# Co-chaperone protein HscB homolog (hscB) in Acinetobacter baumannii

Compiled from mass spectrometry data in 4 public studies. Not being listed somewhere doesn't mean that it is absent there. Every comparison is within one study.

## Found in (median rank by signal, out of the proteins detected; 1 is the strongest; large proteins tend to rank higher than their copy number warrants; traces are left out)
cultured cells: no. 810 of 1800 (3 studies, 730 to 1100)

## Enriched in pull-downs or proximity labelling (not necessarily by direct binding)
Acinetobacter baumannii ATCC 17978 cultures, streptavidin pull-downs after photoaffinity labelling | 1x MIC photoaffinity probe with UV vs DMSO control without probe | quantified only in 1x probe (n=4)
Acinetobacter baumannii ATCC 17978 cultures, streptavidin pull-downs after photoaffinity labelling | 1x MIC photoaffinity probe with UV vs the same probe without UV | quantified only in 1x probe (n=4)